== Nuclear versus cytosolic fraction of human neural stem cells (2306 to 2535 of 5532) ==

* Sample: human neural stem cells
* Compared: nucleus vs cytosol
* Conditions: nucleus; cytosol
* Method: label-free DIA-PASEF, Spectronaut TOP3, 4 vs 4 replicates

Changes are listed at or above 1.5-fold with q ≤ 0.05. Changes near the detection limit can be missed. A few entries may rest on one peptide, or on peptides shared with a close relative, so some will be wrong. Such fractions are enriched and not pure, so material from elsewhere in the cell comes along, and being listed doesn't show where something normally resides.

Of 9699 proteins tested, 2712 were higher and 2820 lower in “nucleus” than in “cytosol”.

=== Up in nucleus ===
* ZNF780A, Zinc finger protein 780A [O75290]  3.1-fold, q=0.001
* SCMH1, Polycomb protein SCMH1 [Q96GD3]  3.1-fold, q=0.0003
* ZBTB16, Zinc finger and BTB domain-containing protein 16 [Q05516]  3.1-fold, q=0.003
* ARB2A, Cotranscriptional regulator ARB2A [Q8WUF8]  3.1-fold, q=7e-05
* ZSCAN29, Zinc finger and SCAN domain-containing protein 29 [Q8IWY8]  3.1-fold, q=0.002
* PRPF18, Pre-mRNA-splicing factor 18 [Q99633]  3.1-fold, q=5e-05
* ZNF205, Transcriptional repressor RHIT [O95201]  3.1-fold, q=0.006
* SLX4, Structure-specific endonuclease subunit SLX4 [Q8IY92]  3.1-fold, q=0.008
* NGDN, Neuroguidin [Q8NEJ9]  3.1-fold, q=0.001
* ZBTB5, Zinc finger and BTB domain-containing protein 5 [O15062]  3.1-fold, q=0.0004
* TFDP1, Transcription factor Dp-1 [Q14186]  3.1-fold, q=5e-05
* RBM3, RNA-binding protein 3 [P98179]  3.1-fold, q=0.0004
* ACTN3, Alpha-actinin-3 [Q08043]  3.1-fold, q=0.03
* DDX23, Probable ATP-dependent RNA helicase DDX23 [Q9BUQ8]  3.1-fold, q=8e-05
* NOC2L, Nucleolar complex protein 2 homolog [Q9Y3T9]  3.1-fold, q=0.002
* ETAA1, Ewing's tumor-associated antigen 1 [Q9NY74]  3.1-fold, q=0.0005
* SGO1, Shugoshin 1 [Q5FBB7]  3.1-fold, q=0.005
* WDR5, WD repeat-containing protein 5 [P61964]  3.1-fold, q=0.0002
* GTF2I, General transcription factor II-I [P78347]  3.1-fold, q=9e-05
* TAF9, Transcription initiation factor TFIID subunit 9 [Q16594]  3.1-fold, q=0.003
* GPC4, Glypican-4 [O75487]  3.1-fold, q=0.009
* MAGOH, Protein mago nashi homolog [P61326]  3-fold, q=0.0004
* FOXO3, Forkhead box protein O3 [O43524]  3-fold, q=0.004
* CLK3, Dual specificity protein kinase CLK3 [P49761]  3-fold, q=0.0002
* IL27RA, Interleukin-27 receptor subunit alpha [Q6UWB1]  3-fold, q=0.004
* DBN1, Drebrin [Q16643]  3-fold, q=6e-05
* ZSWIM6, Zinc finger SWIM domain-containing protein 6 [Q9HCJ5]  3-fold, q=0.001
* TEDC2, Tubulin epsilon and delta complex protein 2 [Q7L2K0]  3-fold, q=6e-05
* PODXL, Podocalyxin [O00592]  3-fold, q=0.01
* MAP1B, Microtubule-associated protein 1B [P46821]  3-fold, q=0.0008
* DR1, Protein Dr1 [Q01658]  3-fold, q=7e-05
* ATP1B3, Sodium/potassium-transporting ATPase subunit beta-3 [P54709]  3-fold, q=0.0002
* ILF2, Interleukin enhancer-binding factor 2 [Q12905]  3-fold, q=3e-05
* LIMA1, LIM domain and actin-binding protein 1 [Q9UHB6]  3-fold, q=0.002
* S100A8, Protein S100-A8 [P05109]  3-fold, q=0.003
* PAK4, Serine/threonine-protein kinase PAK 4 [O96013]  3-fold, q=0.0001
* NOC4L, Nucleolar complex protein 4 homolog [Q9BVI4]  3-fold, q=0.0009
* LAMB1, Laminin subunit beta-1 [P07942]  3-fold, q=9e-05
* ZKSCAN3, Zinc finger protein with KRAB and SCAN domains 3 [Q9BRR0]  3-fold, q=0.01
* NNAT, Neuronatin [Q16517]  3-fold, q=0.003
* SPECC1, Cytospin-B [Q5M775]  3-fold, q=0.0003
* SMARCAL1, SWI/SNF-related matrix-associated actin-dependent regulator of chromatin subfamily A-like protein 1 [Q9NZC9]  3-fold, q=0.0002
* LHX5, LIM/homeobox protein Lhx5 [Q9H2C1]  3-fold, q=0.02
* DAPK1, Death-associated protein kinase 1 [P53355]  3-fold, q=0.0002
* YAP1, Transcriptional coactivator YAP1 [P46937]  3-fold, q=0.0003
* TAGLN3, Transgelin-3 [Q9UI15]  3-fold, q=0.004
* SLC1A5, Neutral amino acid transporter B(0) [Q15758]  3-fold, q=0.0005
* TAF6, Transcription initiation factor TFIID subunit 6 [P49848]  3-fold, q=9e-05
* PIAS4, E3 SUMO-protein ligase PIAS4 [Q8N2W9]  3-fold, q=0.0002
* TRIM13, E3 ubiquitin-protein ligase TRIM13 [O60858]  3-fold, q=4e-05
* MAP1S, Microtubule-associated protein 1S [Q66K74]  3-fold, q=0.0006
* CASP8AP2, CASP8-associated protein 2 [Q9UKL3]  3-fold, q=0.002
* TAF12, Transcription initiation factor TFIID subunit 12 [Q16514]  3-fold, q=4e-05
* SNRNP200, U5 small nuclear ribonucleoprotein 200 kDa helicase [O75643]  3-fold, q=5e-05
* CSTF3, Cleavage stimulation factor subunit 3 [Q12996]  3-fold, q=0.007
* CDC23, Cell division cycle protein 23 homolog [Q9UJX2]  3-fold, q=0.0004
* SNRNP35, U11/U12 small nuclear ribonucleoprotein 35 kDa protein [Q16560]  3-fold, q=0.001
* H1-4, Histone H1.4 [P10412]  3-fold, q=0.001
* MEIS2, Homeobox protein Meis2 [O14770]  3-fold, q=0.005
* TFDP2, Transcription factor Dp-2 [Q14188]  3-fold, q=0.0009
* ZFP91, E3 ubiquitin-protein ligase ZFP91 [Q96JP5]  3-fold, q=0.0003
* SLAIN2, SLAIN motif-containing protein 2 [Q9P270]  3-fold, q=0.006
* E2F3, Transcription factor E2F3 [O00716]  3-fold, q=0.005
* LRRC4B, Leucine-rich repeat-containing protein 4B [Q9NT99]  3-fold, q=0.0001
* AFF4, AF4/FMR2 family member 4 [Q9UHB7]  3-fold, q=0.0002
* ARHGEF39, Rho guanine nucleotide exchange factor 39 [Q8N4T4]  3-fold, q=0.0003
* SIN3A, Paired amphipathic helix protein Sin3a [Q96ST3]  3-fold, q=0.002
* MSI2, RNA-binding protein Musashi homolog 2 [Q96DH6]  3-fold, q=0.0003
* PRPF19, Pre-mRNA-processing factor 19 [Q9UMS4]  3-fold, q=4e-05
* BOD1L1, Biorientation of chromosomes in cell division protein 1-like 1 [Q8NFC6]  3-fold, q=6e-05
* GTPBP4, GTP-binding protein 4 [Q9BZE4]  3-fold, q=2e-05
* ZBED5, Zinc finger BED domain-containing protein 5 [Q49AG3]  3-fold, q=8e-05
* HNRNPH2, Heterogeneous nuclear ribonucleoprotein H2 [P55795]  2.9-fold, q=2e-05
* CTBP1, C-terminal-binding protein 1 [Q13363]  2.9-fold, q=0.0006
* RBFOX2, RNA binding protein fox-1 homolog 2 [O43251]  2.9-fold, q=0.0008
* ZNF706, Zinc finger protein 706 [Q9Y5V0]  2.9-fold, q=0.0006
* SNRPE, Small nuclear ribonucleoprotein E [P62304]  2.9-fold, q=5e-05
* CTNND1, Catenin delta-1 [O60716]  2.9-fold, q=0.0003
* SDK2, Protein sidekick-2 [Q58EX2]  2.9-fold, q=0.0002
* NSA2, Ribosome biogenesis protein NSA2 homolog [O95478]  2.9-fold, q=0.0004
* INO80C, INO80 complex subunit C [Q6PI98]  2.9-fold, q=0.0002
* TAF5L, TAF5-like RNA polymerase II p300/CBP-associated factor-associated factor 65 kDa subunit 5L [O75529]  2.9-fold, q=7e-05
* RAD50, DNA repair protein RAD50 [Q92878]  2.9-fold, q=0.01
* NAT10, RNA cytidine acetyltransferase [Q9H0A0]  2.9-fold, q=0.0004
* RBM34, RNA-binding protein 34 [P42696]  2.9-fold, q=6e-05
* USP44, Ubiquitin carboxyl-terminal hydrolase 44 [Q9H0E7]  2.9-fold, q=0.002
* CENPK, Centromere protein K [Q9BS16]  2.9-fold, q=0.0002
* PRKDC, DNA-dependent protein kinase catalytic subunit [P78527]  2.9-fold, q=0.0009
* DDX50, ATP-dependent RNA helicase DDX50 [Q9BQ39]  2.9-fold, q=0.0001
* RLIM, E3 ubiquitin-protein ligase RLIM [Q9NVW2]  2.9-fold, q=0.0008
* DHX9, ATP-dependent RNA helicase A [Q08211]  2.9-fold, q=2e-05
* CLDN10, Claudin-10 [P78369]  2.9-fold, q=0.0008
* CASZ1, Zinc finger protein castor homolog 1 [Q86V15]  2.9-fold, q=0.002
* DDX5, Probable ATP-dependent RNA helicase DDX5 [P17844]  2.9-fold, q=6e-05
* CHRAC1, Chromatin accessibility complex protein 1 [Q9NRG0]  2.9-fold, q=0.0009
* ADGRL2, Adhesion G protein-coupled receptor L2 [O95490]  2.9-fold, q=0.001
* LMTK2, Serine/threonine-protein kinase LMTK2 [Q8IWU2]  2.9-fold, q=0.0007
* DBF4, Protein DBF4 homolog A [Q9UBU7]  2.9-fold, q=0.0008
* SF1, Splicing factor 1 [Q15637]  2.9-fold, q=6e-05
* RGS20, Regulator of G-protein signaling 20 [O76081]  2.9-fold, q=0.006
* DDX3X, ATP-dependent RNA helicase DDX3X [O00571]  2.9-fold, q=3e-05
* IRAK4, Interleukin-1 receptor-associated kinase 4 [Q9NWZ3]  2.9-fold, q=0.0003
* ZNF397, Zinc finger protein 397 [Q8NF99]  2.9-fold, q=0.0003
* WHR1, Winged helix repair factor 1 [P49842]  2.9-fold, q=0.0002
* BTRC, F-box/WD repeat-containing protein 1A [Q9Y297]  2.9-fold, q=0.0002
* GPRC5B, G-protein coupled receptor family C group 5 member B [Q9NZH0]  2.9-fold, q=0.0002
* ZNF714, Zinc finger protein 714 [Q96N38]  2.9-fold, q=0.0008
* BRD7, Bromodomain-containing protein 7 [Q9NPI1]  2.9-fold, q=0.003
* ZNF609, Zinc finger protein 609 [O15014]  2.9-fold, q=0.0008
* XRCC5, X-ray repair cross-complementing protein 5 [P13010]  2.9-fold, q=4e-05
* SLX4IP, Protein SLX4IP [Q5VYV7]  2.9-fold, q=0.006
* HDGF, Hepatoma-derived growth factor [P51858]  2.9-fold, q=3e-05
* NUMA1, Nuclear mitotic apparatus protein 1 [Q14980]  2.9-fold, q=0.007
* ATXN7, Ataxin-7 [O15265]  2.9-fold, q=0.0004
* CC2D2A, Coiled-coil and C2 domain-containing protein 2A [Q9P2K1]  2.9-fold, q=0.0002

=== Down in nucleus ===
* DSTN, Destrin [P60981]  2.9-fold, q=0.0003
* SERPINB9, Serpin B9 [P50453]  2.9-fold, q=0.003
* TBRG4, FAST kinase domain-containing protein 4 [Q969Z0]  2.9-fold, q=6e-05
* ATP6V1H, V-type proton ATPase subunit H [Q9UI12]  2.9-fold, q=0.0002
* TAGLN, Transgelin [Q01995]  2.9-fold, q=0.002
* ACOX3, Peroxisomal acyl-coenzyme A oxidase 3 [O15254]  2.9-fold, q=0.0009
* LAMA4, Laminin subunit alpha-4 [Q16363]  2.9-fold, q=0.0007
* CTSB, Cathepsin B [P07858]  2.9-fold, q=0.02
* SIRT5, NAD-dependent protein deacylase sirtuin-5, mitochondrial [Q9NXA8]  2.9-fold, q=0.002
* FKBP7, Peptidyl-prolyl cis-trans isomerase FKBP7 [Q9Y680]  2.9-fold, q=0.005
* ALDOC, Fructose-bisphosphate aldolase C [P09972]  2.9-fold, q=0.002
* POFUT1, GDP-fucose protein O-fucosyltransferase 1 [Q9H488]  2.9-fold, q=0.0003
* SLC36A4, Neutral amino acid uniporter 4 [Q6YBV0]  2.9-fold, q=0.05
* ACTL6B, Actin-like protein 6B [O94805]  2.9-fold, q=0.01
* EXOC7, Exocyst complex component 7 [Q9UPT5]  2.9-fold, q=0.0003
* GRHPR, Glyoxylate reductase/hydroxypyruvate reductase [Q9UBQ7]  2.9-fold, q=0.0003
* POMP, Proteasome maturation protein [Q9Y244]  2.9-fold, q=0.006
* RAPGEF6, Rap guanine nucleotide exchange factor 6 [Q8TEU7]  2.8-fold, q=0.0003
* EIF3M, Eukaryotic translation initiation factor 3 subunit M [Q7L2H7]  2.8-fold, q=0.0002
* GFER, FAD-linked sulfhydryl oxidase ALR [P55789]  2.8-fold, q=0.001
* SH3BP5L, SH3 domain-binding protein 5-like [Q7L8J4]  2.8-fold, q=0.0002
* GON7, EKC/KEOPS complex subunit GON7 [Q9BXV9]  2.8-fold, q=0.003
* ANKRD49, Ankyrin repeat domain-containing protein 49 [Q8WVL7]  2.8-fold, q=0.009
* MAPK8, Mitogen-activated protein kinase 8 [P45983]  2.8-fold, q=0.0002
* C11orf68, UPF0696 protein C11orf68 [Q9H3H3]  2.8-fold, q=0.001
* HSP90AB4P, Putative heat shock protein HSP 90-beta 4 [Q58FF6]  2.8-fold, q=0.001
* PIR, Pirin [O00625]  2.8-fold, q=0.003
* TUBB4A, Tubulin beta-4A chain [P04350]  2.8-fold, q=0.0004
* ASNS, Asparagine synthetase [glutamine-hydrolyzing] [P08243]  2.8-fold, q=0.0004
* RPE, Ribulose-phosphate 3-epimerase [Q96AT9]  2.8-fold, q=0.002
* ATG4A, Cysteine protease ATG4A [Q8WYN0]  2.8-fold, q=0.004
* DGLUCY, D-glutamate cyclase, mitochondrial [Q7Z3D6]  2.8-fold, q=0.02
* UBXN1, UBX domain-containing protein 1 [Q04323]  2.8-fold, q=0.0002
* HSP90B1, Endoplasmin [P14625]  2.8-fold, q=0.001
* C7orf25, UPF0415 protein C7orf25 [Q9BPX7]  2.8-fold, q=0.004
* BRF2, Transcription factor IIIB 50 kDa subunit [Q9HAW0]  2.8-fold, q=0.006
* EIF4E, Eukaryotic translation initiation factor 4E [P06730]  2.8-fold, q=3e-05
* SOD1, Superoxide dismutase [Cu-Zn] [P00441]  2.8-fold, q=0.009
* LHPP, Phospholysine phosphohistidine inorganic pyrophosphate phosphatase [Q9H008]  2.8-fold, q=0.0003
* TEX9, Testis-expressed protein 9 [Q8N6V9]  2.8-fold, q=0.003
* HEXB, Beta-hexosaminidase subunit beta [P07686]  2.8-fold, q=0.006
* GSTM4, Glutathione S-transferase Mu 4 [Q03013]  2.8-fold, q=0.001
* SPRYD4, SPRY domain-containing protein 4 [Q8WW59]  2.8-fold, q=0.0002
* ADI1, Acireductone dioxygenase [Q9BV57]  2.8-fold, q=0.0007
* H6PD, GDH/6PGL endoplasmic bifunctional protein [O95479]  2.8-fold, q=0.0008
* TXNDC5, Thioredoxin domain-containing protein 5 [Q8NBS9]  2.8-fold, q=0.006
* IQCB1, IQ calmodulin-binding motif-containing protein 1 [Q15051]  2.8-fold, q=0.0004
* CNTLN, Centlein [Q9NXG0]  2.8-fold, q=0.004
* USP32, Ubiquitin carboxyl-terminal hydrolase 32 [Q8NFA0]  2.8-fold, q=0.001
* TRMT5, tRNA (guanine(37)-N(1))-methyltransferase [Q32P41]  2.8-fold, q=0.0005
* TRAFD1, TRAF-type zinc finger domain-containing protein 1 [O14545]  2.8-fold, q=0.0009
* PITRM1, Presequence protease, mitochondrial [Q5JRX3]  2.8-fold, q=0.004
* EPRS1, Bifunctional glutamate/proline--tRNA ligase [P07814]  2.8-fold, q=4e-05
* EPHX2, Bifunctional epoxide hydrolase 2 [P34913]  2.8-fold, q=0.003
* CNOT10, CCR4-NOT transcription complex subunit 10 [Q9H9A5]  2.8-fold, q=8e-05
* FPGT, Fucose-1-phosphate guanylyltransferase [O14772]  2.8-fold, q=0.02
* TRAPPC5, Trafficking protein particle complex subunit 5 [Q8IUR0]  2.8-fold, q=0.0004
* PPP2R5D, Serine/threonine-protein phosphatase 2A 56 kDa regulatory subunit delta isoform [Q14738]  2.8-fold, q=4e-05
* RANBP10, Ran-binding protein 10 [Q6VN20]  2.8-fold, q=0.0002
* EIF1AD, Probable RNA-binding protein EIF1AD [Q8N9N8]  2.8-fold, q=0.004
* HSPA9, Stress-70 protein, mitochondrial [P38646]  2.8-fold, q=0.0004
* ALAD, Delta-aminolevulinic acid dehydratase [P13716]  2.8-fold, q=0.004
* CPOX, Oxygen-dependent coproporphyrinogen-III oxidase, mitochondrial [P36551]  2.8-fold, q=0.002
* TBC1D22A, TBC1 domain family member 22A [Q8WUA7]  2.8-fold, q=0.0004
* PABPC4, Polyadenylate-binding protein 4 [Q13310]  2.8-fold, q=8e-05
* CCDC93, Coiled-coil domain-containing protein 93 [Q567U6]  2.8-fold, q=0.001
* GSPT1, Eukaryotic peptide chain release factor GTP-binding subunit ERF3A [P15170]  2.8-fold, q=0.0004
* PDPR, Pyruvate dehydrogenase phosphatase regulatory subunit, mitochondrial [Q8NCN5]  2.8-fold, q=0.0007
* RANBP9, Ran-binding protein 9 [Q96S59]  2.8-fold, q=0.0002
* PSMG2, Proteasome assembly chaperone 2 [Q969U7]  2.8-fold, q=0.0004
* PDCD4, Programmed cell death protein 4 [Q53EL6]  2.8-fold, q=0.007
* HMCN2, Hemicentin-2 [Q8NDA2]  2.8-fold, q=0.002
* TBC1D9B, TBC1 domain family member 9B [Q66K14]  2.8-fold, q=9e-05
* CHKB, Choline/ethanolamine kinase [Q9Y259]  2.8-fold, q=0.002
* PRDX3, Thioredoxin-dependent peroxide reductase, mitochondrial [P30048]  2.8-fold, q=0.004
* CCS, Copper chaperone for superoxide dismutase [O14618]  2.8-fold, q=0.002
* CTSD, Cathepsin D [P07339]  2.8-fold, q=0.01
* CARS1, Cysteine--tRNA ligase, cytoplasmic [P49589]  2.8-fold, q=5e-05
* USP9Y, Ubiquitin carboxyl-terminal hydrolase 9Y [O00507]  2.8-fold, q=0.007
* EDC3, Enhancer of mRNA-decapping protein 3 [Q96F86]  2.8-fold, q=3e-05
* USP25, Ubiquitin carboxyl-terminal hydrolase 25 [Q9UHP3]  2.8-fold, q=0.0007
* GSDME, Gasdermin-E [O60443]  2.8-fold, q=0.0005
* TUSC2, Tumor suppressor candidate 2 [O75896]  2.8-fold, q=0.002
* UBE2F, NEDD8-conjugating enzyme UBE2F [Q969M7]  2.8-fold, q=0.01
* ACTR1B, Beta-centractin [P42025]  2.8-fold, q=0.0002
* RETREG2, Reticulophagy regulator 2 [Q8NC44]  2.8-fold, q=0.003
* PTGR3, Prostaglandin reductase 3 [Q8N4Q0]  2.8-fold, q=0.001
* TRAPPC3, Trafficking protein particle complex subunit 3 [O43617]  2.8-fold, q=0.0005
* TARS1, Threonine--tRNA ligase 1, cytoplasmic [P26639]  2.8-fold, q=0.0002
* ABR, Active breakpoint cluster region-related protein [Q12979]  2.8-fold, q=0.0006
* DDT, D-dopachrome decarboxylase [P30046]  2.8-fold, q=0.005
* GRPEL1, GrpE protein homolog 1, mitochondrial [Q9HAV7]  2.8-fold, q=0.0007
* LIMK1, LIM domain kinase 1 [P53667]  2.8-fold, q=0.0007
* SARDH, Sarcosine dehydrogenase, mitochondrial [Q9UL12]  2.8-fold, q=0.003
* BCCIP, BRCA2 and CDKN1A-interacting protein [Q9P287]  2.8-fold, q=0.002
* EEF2, Elongation factor 2 [P13639]  2.8-fold, q=0.001
* DCAF8, DDB1- and CUL4-associated factor 8 [Q5TAQ9]  2.8-fold, q=0.004
* ZYG11B, Protein zyg-11 homolog B [Q9C0D3]  2.8-fold, q=0.01
* MMUT, Methylmalonyl-CoA mutase, mitochondrial [P22033]  2.8-fold, q=0.009
* ZFYVE16, Zinc finger FYVE domain-containing protein 16 [Q7Z3T8]  2.8-fold, q=0.0006
* ACOT13, Acyl-coenzyme A thioesterase 13 [Q9NPJ3]  2.8-fold, q=0.001
* PDCL3, Phosducin-like protein 3 [Q9H2J4]  2.8-fold, q=0.0007
* NADSYN1, Glutamine-dependent NAD(+) synthetase [Q6IA69]  2.8-fold, q=0.0002
* PTPN23, Tyrosine-protein phosphatase non-receptor type 23 [Q9H3S7]  2.7-fold, q=0.0002
* TBC1D15, TBC1 domain family member 15 [Q8TC07]  2.7-fold, q=0.002
* CMIP, C-Maf-inducing protein [Q8IY22]  2.7-fold, q=0.0004
* RARS1, Arginine--tRNA ligase, cytoplasmic [P54136]  2.7-fold, q=2e-05
* SLC7A6OS, Probable RNA polymerase II nuclear localization protein SLC7A6OS [Q96CW6]  2.7-fold, q=0.0009
* JMJD7, Bifunctional peptidase and (3S)-lysyl hydroxylase JMJD7 [P0C870]  2.7-fold, q=0.001
* KARS1, Lysine--tRNA ligase [Q15046]  2.7-fold, q=2e-05
* KCMF1, E3 ubiquitin-protein ligase KCMF1 [Q9P0J7]  2.7-fold, q=0.0005
* DUS1L, tRNA-dihydrouridine(16/17) synthase [NAD(P)(+)]-like [Q6P1R4]  2.7-fold, q=0.0004
* NMD3, 60S ribosomal export protein NMD3 [Q96D46]  2.7-fold, q=0.0007
* MRPL3, Large ribosomal subunit protein uL3m [P09001]  2.7-fold, q=0.005
* TNPO2, Transportin-2 [O14787]  2.7-fold, q=0.001